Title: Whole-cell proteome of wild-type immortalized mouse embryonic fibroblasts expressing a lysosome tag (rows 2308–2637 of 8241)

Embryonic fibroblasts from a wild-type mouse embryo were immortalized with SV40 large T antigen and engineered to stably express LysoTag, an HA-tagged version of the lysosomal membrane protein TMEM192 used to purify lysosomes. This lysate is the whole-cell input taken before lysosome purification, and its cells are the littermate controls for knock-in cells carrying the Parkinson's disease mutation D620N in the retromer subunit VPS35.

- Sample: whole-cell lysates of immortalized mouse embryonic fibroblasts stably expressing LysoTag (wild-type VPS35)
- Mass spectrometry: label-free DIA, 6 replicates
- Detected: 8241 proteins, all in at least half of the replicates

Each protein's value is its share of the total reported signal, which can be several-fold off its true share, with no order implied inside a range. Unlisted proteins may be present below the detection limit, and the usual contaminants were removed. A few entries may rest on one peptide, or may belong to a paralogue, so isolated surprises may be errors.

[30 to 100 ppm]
- Aak1
- Abcb10
- Abcc1
- Abhd11
- Abhd12
- Abhd16a
- Abi2/Abi1
- Abraxas2
- Acad8
- Acot2
- Acox1
- Acsl4
- Adam10
- Add1
- Adgrl2
- Afdn
- Afg3l2
- Aif1l
- Akap1
- Akap8
- Akr7a2
- Aldh9a1
- Aldob
- Alg2
- Amacr
- Angptl2
- Ankrd40
- Ano6
- Ap1s1
- Ap3m1
- Ap3m2/Ap3m1
- Ap3s1
- Apeh
- Aplp2
- Appl1
- Arhgap17
- Arl2
- Ascc3
- Asf1a/Asf1b
- Atox1
- Atrx
- Atxn2
- Aurkaip1
- Bicd2
- Brd3/Brd4
- Brox
- Bysl
- Cab39
- Capn1
- Cask
- Cdc23
- Cdc42bpb
- Cdc73
- Cep170
- Cers6
- Chmp2a
- Chmp3
- Clpx
- Cmtr1
- Coa7
- Col4a2
- Col8a1
- Coq6
- Cpsf2
- Cpt2
- Csnk1d
- Cttnbp2nl
- Cul3
- Cyrib
- Dab2
- Ddx56
- Dhcr7
- Dimt1
- Dnajc7
- Dock1
- Dpf2
- Dpp3
- Dpysl4/Dpysl3
- Dr1
- Dynlrb1
- Dynlt1
- Echdc2
- Eef1e1
- Efhd1/Efhd2
- Egfr
- Eif2b5
- Eif2s3y
- Eif4e2
- Elmo2
- Eloa
- Elp5
- Endod1
- Eps15l1
- Erbin
- Ergic3
- Erlin1
- Exosc10
- Exosc5
- Fam177a1
- Fam50a
- Fdx1
- Filip1l/Acot5
- Fkbp5
- Frg1
- Fto
- Fut11
- Gapvd1
- Glyr1
- Gnl1
- Golga3
- Golim4
- Gosr2
- Gpaa1
- Gpnmb
- Gpx4
- Grhpr
- Gsk3a/Gsk3b
- Gtf2f2
- Gtf3c1
- Hdgfl2
- Hmgcl
- Hmgn2
- Hook3
- Hspb8
- Htra2
- Htra4/Htra2
- Huwe1
- Ifi35
- Il1rl1
- Il6st
- Iscu
- Ist1
- Itga6
- Itgb5
- Itpa
- Itsn1
- Jak1
- Jup
- Kct2
- Krr1
- Las1l
- Lix1l
- Lsm7
- Ly75
- Lypla1
- Lzic
- Man2b1
- Map1b/Map1a
- Map2k4
- Map4k5
- Marcksl1
- Mccc1
- Mcl1
- Memo1
- Mgat1
- Mgat2
- Micu2
- Mid1
- Mkln1
- Morf4l1
- Morf4l2
- Mov10
- Mphosph6
- Mre11
- Mrpl21
- Mrpl38
- Mrpl43
- Mrps15
- Mrps17
- Mrps22
- Mrps26
- Mtatp8
- Myo18a
- Myo1e
- Myo5a
- Myo9b
- Naa10
- Ncaph
- Necap1
- Necap2
- Nfix
- Nif3l1
- Nol6
- Nrbp1
- Nsa2
- Nucb1
- Nudcd1
- Nudt9
- Nup188
- Nup58
- Nup62
- Nvl
- Nxn
- Oxa1l
- P10404 – MLV-related proviral Env polyprotein
- Paf1
- Paip1
- Pak1ip1
- Palm
- Parp9
- Pc
- Pcmt1
- Pdhx
- Phf11
- Pigt
- Pip4p2
- Pkn1
- Plaat3
- Plcd1
- Plekhf1
- Plekho2
- Plk1
- Poglut3
- Pold1
- Polr2h
- Polr2l
- Ppan
- Ppm1b/Ppm1a
- Ppp3ca
- Prcp
- Prim2
- Prkag1/Prkag2
- Prp4k
- Prpf38a
- Prpsap2/Prpsap1
- Psmg1
- Ptgr3
- Q8C3W1 – Uncharacterized protein C1orf198 homolog
- Rab13
- Rab29/Rab32
- Rab3gap1
- Rab3gap2
- Rad21
- Rad50
- Rbm28
- Rbm5/Rbm10
- Rbm7
- Rhot1
- Rnf2
- Rpl7l1
- Rps19bp1
- Rps6ka1/Rps6ka3
- Rps6ka3
- Rrp1b
- Sacs
- Samd4a
- Scarf2
- Seh1l
- Sel1l
- Senp3
- Septin8
- Sgce
- Shc1
- Sigmar1
- Sil1
- Sin3a
- Slc12a2
- Slc12a4
- Slc12a6/Slc12a4
- Slc16a1
- Slc27a3
- Slc31a1
- Slc39a8
- Slc5a3
- Slco2a1
- Sltm
- Smarca4
- Smndc1
- Specc1l
- Spns1
- Sptlc1
- Srbd1
- Srp9
- Srpk1
- Srsf4
- St3gal2
- Stag2
- Stat2
- Stk3/Stk4
- Strip1
- Strn4
- Stx5
- Stxbp1
- Stxbp3
- Supt6h
- Sympk
- Taok1/Taok3
- Tbl1xr1/Tbl1x
- Tbl2
- Tbx15
- Tead3
- Tex264
- Thoc2
- Timm44
- Timp3
- Tinagl1
- Tiprl
- Tk1
- Tm9sf1
- Tmc5
- Tmed1
- Tmem65
- Tmx2
- Tnpo2
- Tomm34
- Trip12
- Trmt61a
- Trnt1
- Tsr1
- Tsr2
- Ubac2
- Ube2j1
- Ube4b
- Ubfd1
- Ufc1
- Unc119b/Unc119
- Utp20
- Utp3
- Utp4
- Wdhd1
- Wdr6
- Xpnpep1
- Xrcc1
- Xxylt1
- Yipf3
- Ykt6
- Zc3h18
- Zfpl1
- Znf593
- Zranb2